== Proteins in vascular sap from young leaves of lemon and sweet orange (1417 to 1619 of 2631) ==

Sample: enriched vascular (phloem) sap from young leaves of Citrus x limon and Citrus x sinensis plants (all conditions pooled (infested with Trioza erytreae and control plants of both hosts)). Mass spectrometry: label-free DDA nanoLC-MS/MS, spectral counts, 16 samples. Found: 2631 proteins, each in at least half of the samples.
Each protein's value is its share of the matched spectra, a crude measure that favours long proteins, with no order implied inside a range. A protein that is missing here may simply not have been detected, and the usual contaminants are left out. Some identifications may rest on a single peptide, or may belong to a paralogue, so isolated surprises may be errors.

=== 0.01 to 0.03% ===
CISIN_1g0000341mg DUF4704 domain-containing protein
CISIN_1g0002071mg DUF3437 domain-containing protein
CISIN_1g000254mg SEC7 domain-containing protein
CISIN_1g000657mg xanthine dehydrogenase
CISIN_1g000926mg Uncharacterized protein
CISIN_1g000940mg Uncharacterized protein
CISIN_1g0013012mg UBA_e1_C domain-containing protein
CISIN_1g001402mg Bifunctional fucokinase/fucose pyrophosphorylase
CISIN_1g002617mg Lipoxygenase
CISIN_1g002958mg Glyco_transf_20 domain-containing protein
CISIN_1g0040251mg Protein kinase domain-containing protein
CISIN_1g0041902mg Glyco_hydro_3 domain-containing protein
CISIN_1g004371mg galactinol--sucrose galactosyltransferase
CISIN_1g004611mg Urease domain-containing protein
CISIN_1g005548mg Lon N-terminal domain-containing protein
CISIN_1g006056mg Glucosidase 2 subunit beta
CISIN_1g006582mg Subtilisin-like protease fibronectin type-III domain-containing protein
CISIN_1g006835mg Endoglucanase
CISIN_1g008330mg Cellulase domain-containing protein
CISIN_1g009005mg Adenylosuccinate lyase
CISIN_1g0092411mg GMC_OxRdtase_N domain-containing protein
CISIN_1g009399mg FAD-binding PCMH-type domain-containing protein
CISIN_1g009679mg Importin subunit alpha
CISIN_1g009702mg Arf-GAP domain-containing protein
CISIN_1g010206mg Serine/threonine-protein phosphatase 2A 55 kDa regulatory subunit B
CISIN_1g010437mg Pectate lyase
CISIN_1g010718mg Pectinesterase
CISIN_1g011283mg Phosphotransferase
CISIN_1g011429mg Fe-S cluster assembly protein SufD
CISIN_1g0115471mg Glyco_hydro_38C domain-containing protein
CISIN_1g0115533mg AAA ATPase AAA+ lid domain-containing protein
CISIN_1g011848mg Glycosyltransferase
CISIN_1g012063mg Glycosyltransferase
CISIN_1g012099mg Arginine biosynthesis bifunctional protein ArgJ, chloroplastic
CISIN_1g013066mg Tubulin alpha chain
CISIN_1g0132981mg Beta-glucosidase
CISIN_1g013684mg protein-disulfide reductase
CISIN_1g014230mg RRM domain-containing protein
CISIN_1g0142941mg Peptidase A1 domain-containing protein
CISIN_1g0142942mg Peptidase A1 domain-containing protein
CISIN_1g014493mg ATP citrate synthase
CISIN_1g014576mg PCI domain-containing protein
CISIN_1g0149241mg Gal_mutarotas_2 domain-containing protein
CISIN_1g0150281mg Glyco_hydro_38N domain-containing protein
CISIN_1g015038mg type I protein arginine methyltransferase
CISIN_1g015335mg tRNA-binding domain-containing protein
CISIN_1g015424mg IGPS domain-containing protein
CISIN_1g015634mg Arf-GAP domain-containing protein
CISIN_1g015812mg Subtilisin-like protease fibronectin type-III domain-containing protein
CISIN_1g0161871mg WD_REPEATS_REGION domain-containing protein
CISIN_1g016490mg Acyl-[acyl-carrier-protein] desaturase
CISIN_1g016653mg PCI domain-containing protein
CISIN_1g0167571mg Pectinesterase
CISIN_1g0167572mg Pectinesterase domain-containing protein
CISIN_1g016962mg Lipase_GDSL domain-containing protein
CISIN_1g017340mg Non-haem dioxygenase N-terminal domain-containing protein
CISIN_1g017568mg Uncharacterized protein
CISIN_1g017936mg Protein kinase domain-containing protein
CISIN_1g018119mg Uncharacterized protein
CISIN_1g018250mg S-adenosylmethionine-dependent methyltransferase
CISIN_1g018445mg Gfo/Idh/MocA-like oxidoreductase N-terminal domain-containing protein
CISIN_1g018508mg HpcH_HpaI domain-containing protein
CISIN_1g0187341mg Protein kinase domain-containing protein
CISIN_1g018895mg Uncharacterized protein
CISIN_1g019063mg Cysteine proteinase
CISIN_1g019114mg Lipase_GDSL domain-containing protein
CISIN_1g019166mg CN hydrolase domain-containing protein
CISIN_1g0194372mg FBPase domain-containing protein
CISIN_1g0195002mg Ligase_CoA domain-containing protein
CISIN_1g019592mg PRK domain-containing protein
CISIN_1g019871mg PDZ domain-containing protein
CISIN_1g020001mg Red chlorophyll catabolite reductase
CISIN_1g020168mg Uncharacterized protein
CISIN_1g020245mg Nitrile-specifier protein 5
CISIN_1g020545mg Cupin type-1 domain-containing protein
CISIN_1g020730mg Epimerase domain-containing protein
CISIN_1g021746mg Uncharacterized protein
CISIN_1g021957mg ATP-dependent Clp protease proteolytic subunit
CISIN_1g022174mg CN hydrolase domain-containing protein
CISIN_1g0227101mg FAD-binding FR-type domain-containing protein
CISIN_1g022742mg Eukaryotic translation initiation factor 3 subunit G
CISIN_1g023573mg (21S)-21-acetoxyl-apo-melianone synthase SDR
CISIN_1g023810mg C2 domain-containing protein
CISIN_1g023811mg MPN domain-containing protein
CISIN_1g024108mg 40S ribosomal protein S4
CISIN_1g024432mg PMSR domain-containing protein
CISIN_1g024515mg Ribosomal_L18e/L15P domain-containing protein
CISIN_1g024671mg 4-hydroxy-tetrahydrodipicolinate reductase
CISIN_1g024846mg FMN hydroxy acid dehydrogenase domain-containing protein
CISIN_1g0249171mg adenine phosphoribosyltransferase
CISIN_1g025044mg 14_3_3 domain-containing protein
CISIN_1g025089mg Clathrin light chain
CISIN_1g025290mg Metallophos domain-containing protein
CISIN_1g025297mg Maf-like protein
CISIN_1g025336mg ADH_zinc_N domain-containing protein
CISIN_1g025396mg Aldo_ket_red domain-containing protein
CISIN_1g025538mg Trichome birefringence-like C-terminal domain-containing protein
CISIN_1g025798mg FAS1 domain-containing protein
CISIN_1g026088mg Phytocyanin domain-containing protein
CISIN_1g0269492mg V-type proton ATPase subunit E
CISIN_1g027915mg Plasma membrane-associated cation-binding protein 1
CISIN_1g028466mg Uncharacterized protein
CISIN_1g0295022mg Ureidoglycolate hydrolase
CISIN_1g029749mg Uncharacterized protein
CISIN_1g029981mg RRM domain-containing protein
CISIN_1g030165mg Thioredoxin domain-containing protein
CISIN_1g031195mg Usp domain-containing protein
CISIN_1g031596mg 4HBT domain-containing protein
CISIN_1g032417mg Uncharacterized protein
CISIN_1g032811mg Profilin
CISIN_1g0328431mg 40S ribosomal protein S26
CISIN_1g033151mg Non-specific lipid-transfer protein
CISIN_1g033433mg Ribosomal_L16 domain-containing protein
CISIN_1g033498mg Aldo_ket_red domain-containing protein
CISIN_1g034808mg 40S ribosomal protein S21
CISIN_1g0356442mg GDSL esterase/lipase
CISIN_1g035723mg GH10 domain-containing protein
CISIN_1g036624mg Protein kinase domain-containing protein
CISIN_1g0373932mg Xylose isomerase
CISIN_1g0377722mg Trehalase
CISIN_1g039014mg 40S ribosomal protein S17
CISIN_1g039995mg Tryptophan synthase beta chain-like PALP domain-containing protein
CISIN_1g040175mg Uncharacterized protein
CISIN_1g040623mg Iso_dh domain-containing protein
CISIN_1g040637mg Glycoside hydrolase family 3 N-terminal domain-containing protein
CISIN_1g041740mg Uncharacterized protein
CISIN_1g042050mg glucan endo-1,3-beta-D-glucosidase
CISIN_1g042147mg ACOX domain-containing protein
CISIN_1g042742mg Pantothenate kinase 2
CISIN_1g043290mg Glycosyltransferase
CISIN_1g043767mg Uncharacterized protein
CISIN_1g044737mg STI1 domain-containing protein
CISIN_1g044843mg methionine adenosyltransferase
CISIN_1g0453551mg Uncharacterized protein
CISIN_1g045997mg 10 kDa chaperonin
CISIN_1g046592mg Amine oxidase
CISIN_1g046600mg (21S)-21-acetoxyl-apo-melianone synthase SDR
CISIN_1g047033mg ACT domain-containing protein
CISIN_1g047869mg UBR-type domain-containing protein
CISIN_1g048728mg Folylpolyglutamate synthase
EIF6 Eukaryotic translation initiation factor 6

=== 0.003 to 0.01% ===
CISIN_1g003543mg MI domain-containing protein
CISIN_1g0036232mg CDC48_N domain-containing protein
CISIN_1g004435mg Arf-GAP domain-containing protein
CISIN_1g004809mg Subtilisin-like protease fibronectin type-III domain-containing protein
CISIN_1g005872mg Amine oxidase
CISIN_1g0062241mg Glyco_hydro_3 domain-containing protein
CISIN_1g006282mg Polyadenylate-binding protein
CISIN_1g006290mg Polyadenylate-binding protein
CISIN_1g0073492mg Pyruvate kinase
CISIN_1g007635mg Monocopper oxidase-like protein SKS1
CISIN_1g008725mg Uncharacterized protein
CISIN_1g0090411mg Iso_dh domain-containing protein
CISIN_1g009485mg FAD-binding PCMH-type domain-containing protein
CISIN_1g009709mg Amidase domain-containing protein
CISIN_1g010233mg Peptidase A1 domain-containing protein
CISIN_1g010302mg PPIase cyclophilin-type domain-containing protein
CISIN_1g0107352mg Aldedh domain-containing protein
CISIN_1g011087mg Metalloenzyme domain-containing protein
CISIN_1g011306mg CBS domain-containing protein
CISIN_1g011391mg X8 domain-containing protein
CISIN_1g0115512mg X8 domain-containing protein
CISIN_1g0120981mg Orn/DAP/Arg decarboxylase 2 C-terminal domain-containing protein
CISIN_1g012307mg K Homology domain-containing protein
CISIN_1g015104mg Eukaryotic translation initiation factor 3 subunit M
CISIN_1g0155872mg ProRS-C_1 domain-containing protein
CISIN_1g016016mg ATP-dependent (S)-NAD(P)H-hydrate dehydratase
CISIN_1g016363mg alcohol dehydrogenase
CISIN_1g016578mg PABS domain-containing protein
CISIN_1g0166121mg cysteine-S-conjugate beta-lyase
CISIN_1g017534mg Acyl-[acyl-carrier-protein] hydrolase
CISIN_1g018784mg WD_REPEATS_REGION domain-containing protein
CISIN_1g020215mg Lactamase_B domain-containing protein
CISIN_1g020485mg ABC transporter domain-containing protein
CISIN_1g020738mg SPARK domain-containing protein
CISIN_1g020962mg Xyloglucan endotransglucosylase/hydrolase
CISIN_1g021264mg Aldo_ket_red domain-containing protein
CISIN_1g0217141mg pyridoxal kinase
CISIN_1g022096mg RRM domain-containing protein
CISIN_1g022821mg Xyloglucan endotransglucosylase/hydrolase
CISIN_1g023653mg PsbP domain-containing protein
CISIN_1g024982mg Usp domain-containing protein
CISIN_1g026503mg N-acetyltransferase domain-containing protein
CISIN_1g027357mg RuBisCo_chap_C domain-containing protein
CISIN_1g027593mg GTP-binding nuclear protein
CISIN_1g028023mg GH16 domain-containing protein
CISIN_1g030645mg Ubiquitin-fold modifier-conjugating enzyme 1
CISIN_1g031029mg SASA domain-containing protein
CISIN_1g031655mg Uncharacterized protein
CISIN_1g032116mg ACT domain-containing protein ACR
CISIN_1g032506mg Acyl carrier protein
CISIN_1g0356441mg Lipase_GDSL domain-containing protein
CISIN_1g036031mg O-fucosyltransferase family protein
CISIN_1g042638mg Cysteine proteinase inhibitor
CISIN_1g043063mg Methyltransf_2 domain-containing protein
CISIN_1g043731mg La protein 1
CISIN_1g043745mg Uncharacterized protein
CISIN_1g0437802mg PCI domain-containing protein
CISIN_1g044309mg S1 motif domain-containing protein
CISIN_1g0446441mg EF-hand domain-containing protein
CISIN_1g0453072mg Uncharacterized protein
CISIN_1g046057mg starch synthase
CISIN_1g047577mg Uncharacterized protein